# Rattus norvegicus Cct4 (T-complex protein 1 subunit delta)

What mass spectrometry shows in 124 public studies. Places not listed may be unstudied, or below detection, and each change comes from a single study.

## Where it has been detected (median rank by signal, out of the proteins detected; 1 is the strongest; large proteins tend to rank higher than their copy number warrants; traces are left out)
oligodendrocyte precursor cells; #49 of 3400 (1 study)
heart primordium; #78 of 7200 (1 study)
spermatids; #71 of 4200 (1 study)
primitive heart tube; #100 of 7100 (1 study)
spermatocytes; #87 of 4300 (1 study)
cortical neurons; #82 of 3300 (2 studies, 51 to 110)
cultured neuronal cells; #120 of 6300 (1 study)
INS-1 832/13 cells; #92 of 3200 (1 study)
INS-1E cells; #140 of 6300 (2 studies, 68 to 210)
thymus; #110 of 3800 (1 study)
INS-1 cells; #130 of 5000 (1 study)
RCS cells; #110 of 3400 (1 study)
Sertoli cells; #140 of 4400 (1 study)
neurointermediate lobe of pituitary; #190 of 7400 (2 studies, 180 to 200)
testis; #120 of 3000 (4 studies, 76 to 160)
lateral septum; #150 of 3800 (1 study)
R28 cells; #190 of 4200 (1 study)
cardiac fibroblasts; #160 of 2800 (1 study)
cardiomyocytes; #190 of 3500 (4 studies, 130 to 710)
right atrium; #260 of 5700 (1 study)
left atrium; #260 of 5600 (1 study)
cardiomyocyte-neuron co-culture; #190 of 2500 (1 study)
NR8383 cells; #240 of 3700 (2 studies, 190 to 290)
ependymal cells; #150 of 1100 (1 study)
astrocytes; #210 of 2200 (2 studies, 120 to 300)
hippocampus; #300 of 4200 (10 studies, middle half 250 to 400)
medial prefrontal cortex; #310 of 4500 (1 study)
heart ventricle; #220 of 2100 (1 study)
left ventricle; #360 of 5400 (1 study)
PC12 cells; #320 of 3600 (3 studies, 100 to 330)
medial amygdala; #360 of 4500 (1 study)
brain; #310 of 3200 (9 studies, middle half 300 to 410)
spleen; #290 of 2600 (1 study)
trigeminal ganglion; #400 of 4800 (1 study)
cerebellar white matter; #400 of 4900 (1 study)
ovary; #280 of 2400 (1 study)
cerebellum molecular layer; #420 of 5100 (1 study)
NR8383 macrophages; #220 of 1300 (1 study)
neocortex; #380 of 3300 (1 study)
lung; #490 of 5100 (3 studies, 430 to 510)
prostate; #440 of 3900 (1 study)
spinal cord; #530 of 5500 (4 studies, 300 to 1600)
right ventricle; #400 of 3200 (2 studies, 340 to 470)
frontal cortex; #560 of 5800 (2 studies, 210 to 900)
nucleus accumbens; #570 of 5900 (2 studies, 480 to 660)
C6 cells; #250 of 1100 (2 studies, 230 to 260)
glomerulus; #630 of 6200 (1 study)
liver; #470 of 3000 (14 studies, middle half 330 to 580)
bone marrow mesenchymal stromal cells; #720 of 7300 (1 study)
atrial cardiomyocytes; #580 of 4400 (1 study)
colon; #380 of 1800 (1 study)
primary hepatocytes; #420 of 2200 (1 study)
visual cortex; #420 of 1900 (1 study)
spinal dorsal horn; #410 of 1700 (1 study)
heart left ventricle; #590 of 3300 (4 studies, 410 to 880)
kidney tubules; #790 of 5900 (1 study)
cerebral cortex; #650 of 3900 (1 study)
skeletal muscle; #530 of 2600 (2 studies, 430 to 630)
kidney; #660 of 4000 (6 studies, 500 to 1000)
retina; #250 of 520 (2 studies, 210 to 290)
bronchoalveolar lavage fluid; #250 of 470 (1 study)
cochlea; #520 of 2000 (1 study)
liver microtissues; #350 of 880 (1 study)
heart; #590 of 2100 (14 studies, middle half 530 to 780)
blood; #490 of 1400 (1 study)
cerebrospinal fluid; #430 of 990 (1 study)
submandibular gland; #970 of 4700 (1 study)
muscle; #540 of 1400 (1 study)
skin; #430 of 780 (1 study)
biotube graft; #860 of 1600 (1 study)
urine; #1200 of 1900 (1 study)

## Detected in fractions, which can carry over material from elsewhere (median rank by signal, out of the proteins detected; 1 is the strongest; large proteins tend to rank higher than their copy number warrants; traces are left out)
INS-1E cells, cytoplasm; #100 of 6800 (1 study)
cultured neurons, membranes; #75 of 2300 (1 study)
INS-1E cells, membranes; #250 of 9300 (1 study)
brain, synaptic vesicles; #140 of 2300 (2 studies, 78 to 200)
L6 myoblasts, membranes; #240 of 6200 (1 study)
hippocampus, synaptosomes; #150 of 2100 (1 study)
cultured neuronal cells, culture medium; #200 of 2900 (1 study)
frontal cortex, synaptosomes; #300 of 6700 (1 study)
prefrontal cortex, synaptosomes; #170 of 1800 (1 study)
PC12 cells, culture medium; #190 of 1600 (2 studies)
prefrontal cortex, non-synaptic mitochondria; #150 of 960 (1 study)
striatum, membranes; #300 of 2400 (1 study)
spermatids, manchette; #260 of 1700 (1 study)
NR8383 cells, culture medium; #210 of 780 (1 study)
hippocampus, synaptoneurosomes; #470 of 3800 (1 study)
right ventricle, mitochondria; #410 of 2500 (1 study)
prefrontal cortex, cytosol; #310 of 1200 (2 studies, 310 to 320)
INS-1E cells, nucleus; #1200 of 9300 (1 study)
liver, microsomes; #1300 of 5400 (1 study)

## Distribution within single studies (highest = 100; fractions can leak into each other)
testis 100, spleen 34, liver 34, brain 34, down to heart 15
testis 100, lung 28, kidney 27, skeletal muscle 21
testis 100, brain 37, liver 32, kidney 31
tumor cell spheroids 100, angiotumoroids 79, microvascular fragment spheroids 41
fractions of INS-1E cells: cytoplasm 100, whole 36, membranes 33, nucleus 8

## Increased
angiotumoroid (tumor cells plus microvascular fragments) vs microvascular fragment spheroid [angiotumoroids of primary rat breast tumor cells co-cultured with adipose-derived microvascular fragments in low-attachment culture vs spheroids of rat adipose-derived microvascular fragments grown in low-attachment culture]: 1.9-fold (n=4)
amphetamine (4 mg/kg daily, 10 days) vs saline control [liver microsomal fraction of adult male Wistar rats]: 2.4-fold (n=3)
morphine (10 mg/kg daily, 10 days) vs saline control [liver microsomal fraction of adult male Wistar rats]: 2.5-fold (n=3)

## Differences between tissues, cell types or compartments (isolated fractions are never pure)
synaptic vesicle fraction vs synaptosome fraction [Rattus norvegicus brain]: 4-fold higher (n=3)
cytoplasm vs total lysate [Rattus norvegicus INS-1E cells]: 1.8-fold higher (n=3)
nucleus vs total lysate [Rattus norvegicus INS-1E cells]: 4.7-fold lower (n=3)
skeletal muscle vs liver, both fresh frozen [Rattus norvegicus]: 1.7-fold lower (n=4)
testis vs liver, both fresh frozen [Rattus norvegicus]: 3.4-fold higher (n=4)
testis vs kidney [Rattus norvegicus]: 3.9-fold higher (n=4)
testis vs liver [Rattus norvegicus]: 2.4-fold higher (n=3)